Title: Homo sapiens Ribonucleases P/MRP protein subunit POP1 (POP1) (entries 1 to 224 of 672)

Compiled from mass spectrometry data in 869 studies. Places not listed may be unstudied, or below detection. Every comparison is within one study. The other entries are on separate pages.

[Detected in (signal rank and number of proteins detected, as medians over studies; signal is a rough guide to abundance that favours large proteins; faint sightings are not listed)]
- IMR-32 cells; rank 51 of 3200 (1 study)
- JSQ-3 cells; rank 110 of 3300 (1 study)
- SQ20B cells; rank 140 of 3200 (1 study)
- SCC61 cells; rank 150 of 3300 (1 study)
- peripheral blood leukocytes; rank 230 of 4100 (1 study)
- D283 Med cells; rank 380 of 9600 (1 study)
- SK-MEL-2 cells; rank 340 of 6600 (1 study)
- MFM223 and MDA-MB-231 cells; rank 390 of 6900 (1 study)
- 1321N1 cells; rank 500 of 11000 (1 study)
- N/TERT keratinocytes; rank 350 of 4700 (1 study)
- JJN-3 cells; rank 520 of 8400 (1 study)
- WPMY-1 cells; rank 330 of 3100 (1 study)
- cultured breast cell line; rank 500 of 6900 (1 study)
- myoblasts (Homo sapiens with Zika virus); rank 370 of 3300 (1 study)
- K029A cells; rank 520 of 6600 (1 study)
- HSMM-C3 cells; rank 430 of 4100 (1 study)
- low-grade serous ovarian cancer cells; rank 390 of 3400 (1 study)
- fibroblasts (Homo sapiens with Human betaherpesvirus 5); rank 570 of 6900 (1 study)
- myoblasts; rank 400 of 3400 (1 study)
- H9 embryonic stem cells; rank 470 of 4600 (1 study)
- CD34+ bone marrow cells; rank 450 of 4100 (1 study)
- HCCLM3 cells; rank 580 of 5800 (1 study)
- THP-1 macrophages (Homo sapiens with Vaccinia virus); rank 650 of 7200 (1 study)
- SK-N-BE(2) cells (Homo sapiens with Human alphaherpesvirus 3); rank 610 of 5600 (1 study)
- TIG-3 cells; rank 680 of 6700 (1 study)
- HPDE cells; rank 430 of 2500 (1 study)
- SNU-C5 cells (Homo sapiens with Escherichia coli); rank 820 of 9100 (1 study)
- ovarian clear cell carcinoma cells; rank 690 of 6100 (1 study)
- RKO cells; rank 650 of 5200 (9 studies, middle half 590 to 860)
- NCI-H929 cells; rank 830 of 8500 (1 study)
- SNU-C5 cells; rank 820 of 8000 (1 study)
- A549 cells (Homo sapiens with Simian adenovirus Y25 with Severe acute respiratory syndrome coronavirus 2); rank 750 of 6400 (1 study)
- Hs 766T cells; rank 490 of 2700 (1 study)
- KYSE-270 cells; rank 870 of 8300 (1 study)
- N/TERT-1 keratinocytes; rank 800 of 6900 (1 study)
- SK-MEL-28 cells; rank 1000 of 11000 (1 study)
- hair shaft; rank 210 of 440 (1 study)
- CHP-212 cells; rank 440 of 1900 (1 study)
- KBM-7 cells; rank 910 of 7500 (1 study)
- A-498 cells; rank 770 of 5300 (2 studies, 660 to 880)
- right atrium; rank 780 of 5300 (1 study)
- PANC-1 and stellate cell co-culture; rank 500 of 2200 (1 study)
- UMRC-2 cells; rank 560 of 2400 (1 study)
- LNCaP AI cells; rank 940 of 6700 (1 study)
- HaCaT cells (Homo sapiens with Human alphaherpesvirus 1); rank 880 of 5800 (1 study)
- left atrium; rank 850 of 5300 (1 study)
- HPAC cells; rank 760 of 4300 (2 studies, 320 to 1200)
- HEL92.1.7 cells; rank 890 of 5800 (1 study)
- HaCaT cells; rank 900 of 5800 (5 studies, 280 to 2700)
- SIG-M5 cells; rank 920 of 5800 (1 study)
- LS180 cells; rank 1300 of 11000 (1 study)
- MEL202 R625G-DEG cells; rank 1100 of 7900 (1 study)
- Flp-In T-REx 293 cells; rank 1100 of 8300 (1 study)
- KG-1 cells; rank 980 of 6000 (1 study)
- OMM2.3 cells; rank 730 of 3300 (1 study)
- SU.86.86 cells; rank 1200 of 7900 (1 study)
- QBI-293 cells; rank 1100 of 7000 (1 study)
- Ewing sarcoma xenograft tumors (Homo sapiens with Mus musculus); rank 1000 of 5600 (1 study)
- osteosarcoma cells; rank 1100 of 7100 (1 study)
- RC-K8 cells; rank 1200 of 7800 (1 study)
- THP-1 cells (Homo sapiens with Semliki Forest virus); rank 940 of 4900 (1 study)
- UPMD2 cells; rank 750 of 3200 (1 study)
- KG-1a cells; rank 1000 of 6000 (1 study)
- NCI-H1568 cells; rank 1100 of 7200 (1 study)
- subcutaneous adipose tissue; rank 860 of 3900 (1 study)
- SKOV3-IP1 cells; rank 1100 of 6300 (1 study)
- A549 cells (Homo sapiens with Human adenovirus C serotype 5); rank 1000 of 5600 (1 study)
- PSN1 cells; rank 1300 of 8900 (1 study)
- OCI-AML2 cells; rank 1000 of 5200 (2 studies, 900 to 1100)
- SD-1 cells; rank 1100 of 5700 (1 study)
- HAP1 cells; rank 1200 of 7000 (12 studies, middle half 600 to 1600)
- cancer cell lines; rank 1200 of 6900 (2 studies, 1000 to 1300)
- RH36 cells; rank 940 of 4300 (1 study)
- MCF7 and T47D cells; rank 1200 of 7400 (1 study)
- UM-UC-3 cells; rank 930 of 4100 (2 studies, 590 to 1300)
- SK-N-BE(2) cells; rank 1200 of 6600 (2 studies, 620 to 1700)
- RD cells; rank 1300 of 7700 (2 studies, 300 to 2300)
- 786-O cells; rank 680 of 2200 (1 study)
- 1BR3-hTERT cells; rank 1300 of 7400 (1 study)
- UT-7 cells; rank 1100 of 5900 (1 study)
- SKM-1 cells; rank 1100 of 6000 (1 study)
- TEX cells; rank 1200 of 6800 (1 study)
- ME-1 cells; rank 1100 of 5800 (1 study)
- hepatocyte spheroids; rank 830 of 3100 (1 study)
- RS4;11 cells; rank 1200 of 5800 (1 study)
- KM12L4a cells; rank 1100 of 5600 (1 study)
- naive pluripotent stem cells; rank 990 of 4300 (1 study)
- HSC-6 cells; rank 860 of 3200 (1 study)
- UPMM3 cells; rank 870 of 3200 (1 study)
- KM12 cells; rank 1100 of 5500 (2 studies, 1100 to 1200)
- HPAF-II cells; rank 950 of 3800 (2 studies, 560 to 1300)
- SUIT-2 cells; rank 740 of 2300 (2 studies, 220 to 1300)
- neuroblastoma cells; rank 810 of 2700 (2 studies, 740 to 880)
- AML blasts; rank 1200 of 5800 (2 studies, 470 to 1900)
- HFFF-TERT fibroblasts (Homo sapiens with Human betaherpesvirus 5); rank 1300 of 7000 (2 studies, 1000 to 1600)
- Hs 578T cells; rank 1200 of 5600 (2 studies, 690 to 1700)
- NALM-6 cells; rank 1400 of 8100 (1 study)
- SCaBER cells; rank 1200 of 5400 (1 study)
- MDA-MB-435 cells; rank 710 of 2000 (1 study)
- BE(2)-C cells; rank 1200 of 5400 (2 studies, 920 to 1400)
- bladder cancer cell lines; rank 1100 of 4900 (1 study)
- 293T cells (Homo sapiens with Severe acute respiratory syndrome coronavirus 2); rank 1400 of 7600 (1 study)
- A375R cells; rank 1200 of 5600 (1 study)
- 293T cells; rank 1400 of 7600 (1 study)
- EOL-1 cells; rank 1300 of 5900 (1 study)
- urothelial cells (Homo sapiens with BK polyomavirus); rank 1400 of 7500 (1 study)
- embryoid bodies; rank 1400 of 7200 (1 study)
- OCI-AML5 cells; rank 1300 of 5900 (1 study)
- A673 cells; rank 1300 of 5900 (2 studies, 1200 to 1400)
- giant cell tumor of bone cells; rank 1400 of 7000 (1 study)
- cultured cancer cells; rank 1500 of 8300 (1 study)
- SCC-25 cells; rank 960 of 3300 (1 study)
- urothelial tumoroids; rank 1000 of 3800 (1 study)
- GAMG cells; rank 1400 of 7000 (2 studies, 1000 to 1800)
- NCI-H660 cells; rank 1600 of 9500 (1 study)
- A549-ACE2 cells (Homo sapiens with Severe acute respiratory syndrome coronavirus 2); rank 1300 of 5700 (3 studies, 1200 to 2700)
- SCC13 cells; rank 1100 of 4400 (1 study)
- MRC-5 cells (Homo sapiens with Simian adenovirus Y25 with Severe acute respiratory syndrome coronavirus 2); rank 1300 of 5900 (1 study)
- glioma stem cells; rank 1400 of 7000 (3 studies, 1300 to 1800)
- tumor pericytes; rank 1300 of 5600 (1 study)
- T24 cells; rank 1300 of 5700 (3 studies, 950 to 3100)
- OCI-AML3 cells; rank 1100 of 4300 (3 studies, 840 to 2300)
- urothelial cells; rank 1500 of 7500 (1 study)
- A549 cells (Homo sapiens with Influenza A virus); rank 1500 of 7100 (4 studies, 990 to 2700)
- kidney tubular epithelial cells; rank 1700 of 9200 (1 study)
- HT-29 cells; rank 1500 of 7100 (6 studies, 830 to 2800)
- fibroblasts; rank 1500 of 7300 (3 studies, 1100 to 2000)
- A549 cells (Homo sapiens with Influenza B virus); rank 1300 of 5300 (1 study)
- fibroblasts (Homo sapiens with Murine respirovirus); rank 1500 of 7300 (1 study)
- U937 cells; rank 1300 of 5400 (6 studies, 630 to 1500)
- A549-ACE2 cells; rank 1300 of 5700 (3 studies, 1300 to 2800)
- OV81.2 cells; rank 1500 of 7200 (1 study)
- bone marrow mesenchymal stem cells; rank 1500 of 7100 (1 study)
- MM6 cells; rank 1400 of 5900 (1 study)
- THP-1 cells; rank 1300 of 5000 (16 studies, middle half 1000 to 2000)
- ERα-CALUX cells; rank 1200 of 4700 (1 study)
- Huh7 cells (Homo sapiens with MERS coronavirus); rank 1500 of 6900 (1 study)
- LM2 cells; rank 1600 of 7400 (1 study)
- MOLM-13 cells; rank 1300 of 4800 (4 studies, 650 to 2200)
- BT-20 cells; rank 1600 of 8100 (1 study)
- prostate cancer cells; rank 1500 of 7100 (3 studies, 1300 to 2800)
- soleus muscle; rank 1400 of 5800 (1 study)
- PEO1 cells; rank 1500 of 6300 (1 study)
- PL-21 cells; rank 1400 of 5700 (1 study)
- Panc 10.05 cells; rank 1400 of 5500 (1 study)
- HMy2.C1R cells; rank 1600 of 7700 (1 study)
- mesangial cells; rank 1500 of 6800 (1 study)
- HFFF-TERT fibroblasts (Homo sapiens with human cytomegalovirus); rank 1400 of 5800 (1 study)
- OCI-Ly1 cells; rank 1700 of 7900 (1 study)
- PL45 cells; rank 930 of 2500 (1 study)
- HT-1080 cells; rank 1300 of 5000 (5 studies, 840 to 3200)
- PC-3 and PC-3M cells; rank 970 of 2600 (1 study)
- gastric cancer cell lines; rank 1600 of 7500 (1 study)
- NUGC cells; rank 900 of 2200 (1 study)
- U1 cells (Homo sapiens with Human immunodeficiency virus 1); rank 1500 of 6400 (1 study)
- KM12SM cells; rank 1600 of 6700 (1 study)
- PLB-985 cells; rank 1500 of 5900 (1 study)
- urothelial tumor cells; rank 1200 of 3700 (1 study)
- foreskin fibroblasts; rank 1600 of 7200 (1 study)
- endothelial cells; rank 1300 of 4300 (1 study)
- HEK293A cells; rank 1300 of 4400 (1 study)
- HLE-B3 cells; rank 1300 of 4600 (1 study)
- A1847 cells; rank 1300 of 4400 (1 study)
- U-87 MG cells; rank 1700 of 7400 (3 studies, 1500 to 1700)
- SEM cells; rank 1700 of 8100 (1 study)
- A431/CCKBR cells; rank 1200 of 3500 (1 study)
- ES-2 cells; rank 1300 of 4800 (1 study)
- C-28/I2 cells; rank 1200 of 3800 (1 study)
- SF188 cells; rank 1000 of 2800 (1 study)
- lymphoblastoid cells; rank 1200 of 3600 (2 studies, 750 to 1600)
- SUIT-2.028 cells; rank 820 of 1700 (1 study)
- OE33 cells; rank 1500 of 5500 (1 study)
- HFFF-TERT fibroblasts; rank 1700 of 6900 (2 studies, 1500 to 1800)
- MDA-MB-231-LM2 cells; rank 1500 of 5600 (1 study)
- HFFF-TERT fibroblasts (Homo sapiens with Vaccinia virus); rank 1700 of 6900 (2 studies, 1500 to 1900)
- WM-266-4 cells; rank 990 of 2500 (1 study)
- HCT116 cells; rank 1500 of 5400 (31 studies, middle half 1100 to 1600)
- A375 cells; rank 1600 of 6000 (13 studies, middle half 1100 to 1800)
- renal proximal tubular epithelial cells (Homo sapiens with BK polyomavirus); rank 1700 of 7500 (1 study)
- SW1990 cells; rank 1700 of 7000 (1 study)
- MCF10A cells; rank 1600 of 6000 (8 studies, middle half 1200 to 2000)
- Huh7 cells; rank 1700 of 7200 (11 studies, middle half 1500 to 2400)
- U251 cells; rank 1500 of 5400 (3 studies, 1400 to 1800)
- KMS-34 cells; rank 1400 of 4700 (1 study)
- renal proximal tubular epithelial cells; rank 1800 of 7500 (1 study)
- KM12C cells; rank 1700 of 6800 (1 study)
- SW1463 cells; rank 1900 of 8600 (1 study)
- pancreatic cancer cells; rank 1600 of 6300 (3 studies, 1300 to 2300)
- colon cancer cells; rank 1600 of 6100 (1 study)
- HUVEC-CS cells; rank 1600 of 5900 (1 study)
- HEK293T cells (Homo sapiens with Severe acute respiratory syndrome coronavirus 2); rank 1500 of 5200 (1 study)
- HL-60 cells; rank 1600 of 5700 (3 studies, 1500 to 1600)
- OVCAR-8 cells; rank 1600 of 6300 (2 studies, 1500 to 1800)
- Mono-Mac-6 cells; rank 1600 of 6000 (1 study)
- OVCAR-3 cells; rank 1900 of 8700 (2 studies, 1800 to 2100)
- 92-1 cells; rank 1100 of 2900 (1 study)
- SUM159PT cells; rank 1600 of 5600 (5 studies, 1100 to 2000)
- H1975 cells; rank 1200 of 3000 (1 study)
- PC-3 cells; rank 1700 of 6600 (8 studies, middle half 1400 to 2700)
- THP-1 macrophages; rank 1600 of 5500 (7 studies, 640 to 3200)
- LP-1 cells; rank 1900 of 8100 (1 study)
- CD4+ T cells; rank 1900 of 7700 (2 studies, 1600 to 2100)
- Hep3B2.1-7 cells; rank 1700 of 6600 (1 study)
- Huh1 cells; rank 1600 of 5900 (2 studies, 1300 to 2000)
- fibroblasts (Homo sapiens with human cytomegalovirus); rank 1700 of 6600 (1 study)
- H1944 cells; rank 1100 of 2700 (1 study)
- MRC-5 cells; rank 1500 of 4700 (2 studies, 1400 to 1500)
- SET-2 cells; rank 1700 of 5900 (1 study)
- H1688 cells; rank 1000 of 2200 (1 study)
- MCF-7 cells; rank 1500 of 5000 (27 studies, middle half 1300 to 2000)
- GSC456 glioblastoma stem cells; rank 1800 of 7000 (1 study)
- lymphoma cell lines; rank 2100 of 9100 (1 study)
- CHME3 cells; rank 1300 of 3800 (1 study)
- HEK293T cells; rank 1600 of 5400 (43 studies, middle half 1400 to 2000)
- SNU-423 cells; rank 1800 of 6600 (1 study)
- Caki-1 cells; rank 1300 of 3400 (1 study)
- MD55A3 cells; rank 1900 of 7700 (1 study)
- LM3 cells; rank 1600 of 5300 (1 study)
- NB4 cells; rank 1700 of 6000 (1 study)
- LS1034 cells; rank 2000 of 7900 (1 study)
- LS174T cells; rank 1500 of 4700 (2 studies, 1300 to 1800)
- Huh7 cells (Homo sapiens with SARS coronavirus); rank 1800 of 6500 (1 study)
- SK-MEL-147 cells; rank 2000 of 8000 (1 study)
- A549-hACE2 cells (Homo sapiens with Severe acute respiratory syndrome coronavirus 2); rank 1800 of 6700 (1 study)